Sec31a (Protein transport protein Sec31A), Rattus norvegicus [Q9Z2Q1]

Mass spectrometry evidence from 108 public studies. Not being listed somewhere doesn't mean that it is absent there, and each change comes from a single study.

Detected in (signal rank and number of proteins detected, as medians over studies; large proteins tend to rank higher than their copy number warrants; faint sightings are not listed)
  cardiomyocyte-neuron co-culture  no. 93 of 2500 (1 study)
  neurointermediate lobe of pituitary  no. 200 of 7400 (2 studies, 190 to 200)
  prostate  no. 160 of 3900 (1 study)
  spermatids  no. 230 of 4200 (1 study)
  Sertoli cells  no. 240 of 4400 (1 study)
  spermatocytes  no. 240 of 4300 (1 study)
  cardiac fibroblasts  no. 220 of 2800 (1 study)
  RCS cells  no. 270 of 3400 (1 study)
  cardiomyocytes  no. 300 of 3500 (4 studies, 280 to 990)
  primitive heart tube  no. 430 of 7100 (1 study)
  ovary  no. 250 of 2400 (1 study)
  right atrium  no. 390 of 5700 (1 study)
  left atrium  no. 390 of 5600 (1 study)
  submandibular gland  no. 360 of 4700 (1 study)
  bone marrow mesenchymal stromal cells  no. 460 of 7300 (1 study)
  thymus  no. 350 of 3800 (1 study)
  INS-1E cells  no. 450 of 6300 (2 studies, 260 to 640)
  astrocytes  no. 280 of 2200 (2 studies, 260 to 290)
  heart primordium  no. 560 of 7200 (1 study)
  INS-1 832/13 cells  no. 390 of 3200 (1 study)
  NR8383 cells  no. 430 of 3700 (2 studies, 260 to 590)
  oligodendrocyte precursor cells  no. 410 of 3400 (1 study)
  NR8383 macrophages  no. 270 of 1300 (1 study)
  C6 cells  no. 260 of 1100 (2 studies, 180 to 340)
  lung  no. 600 of 5100 (3 studies, 390 to 740)
  lateral septum  no. 520 of 3800 (1 study)
  left ventricle  no. 660 of 5400 (1 study)
  medial prefrontal cortex  no. 600 of 4500 (1 study)
  right ventricle  no. 700 of 5300 (1 study)
  PC12 cells  no. 590 of 3600 (3 studies, 320 to 1700)
  INS-1 cells  no. 700 of 5000 (1 study)
  frontal cortex  no. 780 of 5800 (2 studies, 740 to 820)
  liver  no. 610 of 3300 (13 studies, middle half 390 to 750)
  liver microtissues  no. 320 of 880 (1 study)
  skeletal muscle  no. 640 of 3400 (1 study)
  kidney  no. 720 of 4000 (6 studies, 500 to 840)
  cerebral cortex  no. 760 of 3900 (1 study)
  biotube graft  no. 490 of 1600 (1 study)
  cortical neurons  no. 710 of 3300 (2 studies, 590 to 830)
  medial amygdala  no. 860 of 4500 (1 study)
  skin  no. 380 of 780 (1 study)
  atrial cardiomyocytes  no. 910 of 4400 (1 study)
  periodontal ligament  no. 350 of 600 (1 study)
  nucleus accumbens  no. 1100 of 5900 (2 studies, 910 to 1300)
  heart ventricle  no. 660 of 2100 (1 study)
  neocortex  no. 820 of 3300 (1 study)
  heart left ventricle  no. 840 of 3300 (4 studies, 780 to 1000)
  testis  no. 810 of 3000 (4 studies, 570 to 970)
  colon  no. 630 of 1800 (1 study)
  hippocampus  no. 990 of 4200 (10 studies, middle half 830 to 1100)
  cultured neuronal cells  no. 1300 of 6300 (1 study)
  cochlea  no. 720 of 2000 (1 study)
  kidney tubules  no. 1300 of 5900 (1 study)
  brain  no. 990 of 3200 (9 studies, middle half 750 to 1100)
  glomerulus  no. 1400 of 6200 (1 study)
  spleen  no. 940 of 2600 (1 study)
  trigeminal ganglion  no. 1300 of 4800 (1 study)
  spinal cord  no. 1400 of 5500 (4 studies, 1200 to 2100)
  primary hepatocytes  no. 920 of 2200 (1 study)
  R28 cells  no. 1300 of 4200 (1 study)
  bronchoalveolar lavage fluid  no. 700 of 1100 (1 study)
  cerebrospinal fluid  no. 680 of 990 (1 study)
  ependymal cells  no. 750 of 1100 (1 study)
  visual cortex  no. 1000 of 1900 (1 study)
  heart  no. 1100 of 2100 (11 studies, middle half 880 to 1200)
  cerebellum molecular layer  no. 1700 of 5100 (1 study)
  cerebellar white matter  no. 1800 of 4900 (1 study)
  spinal dorsal horn  no. 1100 of 1700 (1 study)

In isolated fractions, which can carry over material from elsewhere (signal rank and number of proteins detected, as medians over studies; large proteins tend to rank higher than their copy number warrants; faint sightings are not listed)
  L6 myoblasts, membranes  no. 280 of 6200 (1 study)
  INS-1E cells, cytoplasm  no. 310 of 6800 (1 study)
  outer renal cortex, depleted of abundant proteins  no. 170 of 1500 (1 study)
  juxtamedullary renal cortex, depleted of abundant proteins  no. 190 of 1500 (1 study)
  cardiomyocytes, membranes and myofilaments  no. 240 of 1500 (1 study)
  cultured neurons, membranes  no. 370 of 2300 (1 study)
  PC12 cells, culture medium  no. 490 of 1900 (1 study)
  frontal cortex, synaptosomes  no. 1000 of 6700 (1 study)
  liver, microsomes  no. 1600 of 5400 (1 study)

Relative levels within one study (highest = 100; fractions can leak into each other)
  liver 100, kidney 82, lung 76, testis 57, down to skeletal muscle 19
  fractions of INS-1E cells: cytoplasm 100, whole 36, membranes 3, nucleus 2

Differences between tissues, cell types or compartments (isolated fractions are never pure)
  Rattus norvegicus; brain vs liver: 1.7-fold lower (n=3)
  Rattus norvegicus INS-1E cells; cytoplasm vs total lysate: 2.2-fold higher (n=3)
  Rattus norvegicus INS-1E cells; membrane fraction vs total lysate: 13-fold lower (n=3)
  Rattus norvegicus INS-1E cells; nucleus vs total lysate: 15-fold lower (n=3)
  heart tissue of rats; left atrium vs left ventricle: 1.6-fold higher (n=3)
  Rattus norvegicus; liver vs brain: 2.3-fold higher (n=8, technical repeats)
  Rattus norvegicus; skeletal muscle vs liver, both fresh frozen: 3.9-fold lower (n=4)
  heart tissue of rats; right atrium vs right ventricle: 1.9-fold higher (n=3)
  Rattus norvegicus; leg muscle vs kidney: 1.7-fold lower (n=4)
  Rattus norvegicus; testis vs liver, both fresh frozen: 1.8-fold lower (n=4)
  Rattus norvegicus; testis vs kidney: 1.5-fold lower (n=4)

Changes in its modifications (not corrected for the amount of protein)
  S803 phosphorylation (Q9Z2Q1): differentiated rat L6 myotubes; hyperosmotic stress vs untreated: 1.9-fold higher (n=3)
  S828 phosphorylation (Q9Z2Q1): differentiated rat L6 myotubes; hyperosmotic stress vs untreated: 3-fold higher (n=3)